**AHCYL2 Adenosylhomocysteinase like 2, Sus scrofa**

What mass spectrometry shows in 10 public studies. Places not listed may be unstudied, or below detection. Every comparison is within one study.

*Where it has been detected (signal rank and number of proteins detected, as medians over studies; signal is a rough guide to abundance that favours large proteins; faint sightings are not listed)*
* proximal colon  rank 520 of 3500 (1 study)
* pituitary gland  rank 740 of 6400 (1 study)
* distal colon  rank 550 of 3200 (1 study)
* stomach fundus  rank 560 of 2400 (1 study)
* duodenum  rank 710 of 3500 (1 study)
* longissimus dorsi muscle  rank 980 of 5100 (1 study)
* cerebral cortex  rank 1100 of 4600 (1 study)
* skeletal muscle  rank 940 of 3000 (1 study)
* jejunum  rank 1100 of 3500 (1 study)
* kidney  rank 1100 of 3300 (1 study)
* caudate nucleus  rank 1400 of 5100 (1 study)
* pancreas  rank 1700 of 6900 (1 study)
* cecum  rank 1300 of 3500 (1 study)
* fermented sausage (Sus scrofa with Lactococcus lactis)  rank 1300 of 1900 (1 study)
* ileum  rank 1800 of 3300 (1 study)
* stomach pylorus  rank 1800 of 3000 (1 study)
* left ventricle  rank 2700 of 5000 (1 study)

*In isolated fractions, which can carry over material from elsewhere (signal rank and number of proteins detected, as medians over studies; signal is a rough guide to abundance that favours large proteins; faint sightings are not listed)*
* gastric parietal cells, stimulation-associated vesicles  rank 66 of 2400 (1 study)
* gastric parietal cells, tubulovesicles  rank 150 of 2400 (1 study)

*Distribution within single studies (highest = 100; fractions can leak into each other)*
* left ventricle 100, right ventricle 46, right atrium 19, left atrium 18

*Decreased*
* longissimus dorsi muscle of small-body Lijiang pigs | 6 months vs 0 months old, small-body Lijiang pigs | 1.7-fold (n=3)

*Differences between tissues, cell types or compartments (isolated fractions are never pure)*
* gastrointestinal mucus of adult pig | jejunum vs proximal colon | 1.5-fold lower (n=3)
* heart tissue biopsies of pigs | left atrium vs left ventricle | 5.5-fold lower (n=3)